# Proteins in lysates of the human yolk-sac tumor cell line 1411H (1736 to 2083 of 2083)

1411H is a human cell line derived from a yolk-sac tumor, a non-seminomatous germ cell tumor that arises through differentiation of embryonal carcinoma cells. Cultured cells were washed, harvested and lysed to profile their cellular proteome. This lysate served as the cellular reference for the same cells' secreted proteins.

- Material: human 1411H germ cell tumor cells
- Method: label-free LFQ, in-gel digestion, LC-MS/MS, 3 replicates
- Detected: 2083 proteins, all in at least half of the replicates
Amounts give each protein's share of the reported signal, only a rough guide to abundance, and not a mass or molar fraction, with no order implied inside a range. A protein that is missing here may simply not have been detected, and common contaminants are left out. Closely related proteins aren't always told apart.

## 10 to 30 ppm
- AGPAT1
- AGTRAP
- AHCYL1/AHCYL2
- ALG2
- ANO10
- AP1M2
- AP3D1
- APOO
- APP
- APRT
- ARFIP2
- ARHGEF2
- ARID1B
- ATP6AP1
- ATP6V0A2
- ATPAF1
- ATPAF2
- AURKB
- B3GAT3
- BRD2
- C1GALT1C1
- CASR
- CCNT1
- CD276
- CD55
- CD81
- CDK9
- CHAF1A
- CHST13
- CHST14
- CIB1
- CKAP5
- CNOT11
- COIL
- COL4A1
- CREB1
- CTBP2
- CTPS1
- CTR9
- CWC27
- DAB1
- DCBLD1
- DCTN2
- DDX3Y
- DDX41
- DDX52
- DHX36
- DHX38
- DIDO1
- DNAJC11
- DNAJC3
- DOLPP1
- DSG2
- EARS2
- ECE1
- ECHDC3
- ELOB
- ELOVL1
- EOGT
- EPS15L1
- EXOG
- F3
- FAHD2A
- FAM177A1
- FAR1
- FARSA
- FASTKD2
- FDFT1
- FKBP14
- FMR1
- GADD45GIP1
- GALNS
- GART
- GDI2
- GGA2
- GGCX
- GLA
- GLOD4
- GLUD2
- GNA13
- GNL2
- GOLPH3
- GSTK1
- HARS2
- HEBP1
- HMG20A
- HSD17B11
- HTRA2
- IMPDH2
- INTS3
- IPO9
- ISY1
- IWS1
- KDELR1
- KIF2C
- KLHL7
- KRR1
- LLGL2
- LNPEP
- LPGAT1
- LRRFIP1
- LSG1
- MCAT
- MEST
- MGAT2
- MIA2
- MMAB
- MMP14
- MRPL22
- MRPL3
- MRPL48
- MRPS11
- MRPS30
- MTA3
- MTHFD1
- MTOR
- NAP1L4
- NARS2
- NAT10
- NAXE
- NDUFA13
- NDUFAF2
- NDUFB5
- NDUFV2
- NEU1
- NFYC
- NT5DC2
- NT5DC3
- NUBPL
- NUP42
- NVL
- ORC2
- OSBPL8
- OXNAD1
- PAK1IP1
- PAXBP1
- PCCA
- PCDH1
- PDE12
- PDPR
- PEPD
- PICALM
- PISD
- PITPNB
- PNKP
- POLR2I
- POMGNT2
- POP1
- PPFIBP1
- PPHLN1
- PPIC
- PPM1G
- PPOX
- PPP2R5E
- PQBP1
- PRMT5
- PRORP
- PRP4K
- PRRC2C
- PSMD14
- PTDSS1
- PTGES3
- PTPRK
- PUS1
- RAB13
- RAB24
- RAB2B
- RAB35
- RAB4A
- RBBP5
- RBM27
- RBM6
- RCOR1
- RHOG
- RPF1
- RRP7A
- RRP9
- RSF1
- RSL24D1
- SAE1
- SAP30BP
- SCAF8
- SCEL
- SCRN1
- SEC23IP
- SEC24A
- SELENOF
- SFT2D3
- SLC27A2
- SLC7A7
- SLU7
- SMARCC2
- SMNDC1
- SMPD4
- SNX3
- SORT1
- SPIN1
- STOM
- STX5
- SUMF2
- TBC1D5
- TFB1M
- TFIP11
- THOC3
- TIMM13
- TIMM23B/TIMM23
- TMED5
- TMEM14C
- TMEM245
- TMEM38B
- TMEM63A
- TMEM87A
- TOP1
- TOR1B
- TUBA1C
- TXNDC5
- UBAC2
- UBQLN1
- UQCC2
- VAC14
- VANGL1
- VMA12
- VPS18
- VRTN
- WASF2
- ZC3H15
- ZCCHC8
- ZFPL1
- ZMYM3
- ZNF346
- ZNF687

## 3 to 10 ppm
- ACAD8
- ACSF3
- AGL
- APPL1
- ARL6IP5
- ATAD1
- ATG9A
- ATP6V0D2
- AURKA
- BAK1
- BCKDK
- BEND3
- BPTF
- CARHSP1
- CCDC12
- CDC23
- CLEC11A
- CNNM4
- COCH
- COL4A2
- COL6A1
- COPG2
- COPS4
- COX15
- CYP26A1
- DCAF13
- DDX50
- DNAJB1
- DPYSL2
- DUSP11
- ECHDC1
- EEA1
- EHD1
- ESYT2
- FANCI
- FBLN1
- FIS1
- FOXA1
- FRG1
- GATB
- GMFB
- GOT1
- GPR89B/GPR89A
- GPS1
- HDHD3
- HMOX1
- IPO4
- LAMA1
- LARP1
- LNPK
- LRRC1
- LRRC8A
- MCL1
- MFN1
- MFN2
- MIDEAS
- MORC2
- MPST
- MRPS10
- MTX3
- NDUFA12
- NDUFB4
- NMT1
- NOC3L
- NOP53
- ORC3
- OS9
- OSBPL11
- OSBPL9
- PALS1
- PBRM1
- PCYT1A/PCYT1B
- PDK1
- PHC2
- PI4KA
- PIGU
- PLCB3
- PNPLA6
- PPAN
- PPL
- PPP6C
- PRRC1
- QRSL1
- RBM45
- RETSAT
- RFC3
- RFC5
- RHOT1
- RINT1
- RPA2
- RPTOR
- SART3
- SEC24B
- SFXN2
- SLC12A9
- SLC25A21
- SLC5A6
- SPR
- SPTLC2
- STX18
- SUOX
- TBP/TBPL2
- TIMM17A
- TMEM126A
- TMEM161A
- TMEM209
- TRIM24
- TRIP12
- TTC13
- UBE2M
- URB1
- VWA8
- XPO5
- ZC3H4
- ZC3HC1
- ZW10

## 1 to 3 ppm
- PTPMT1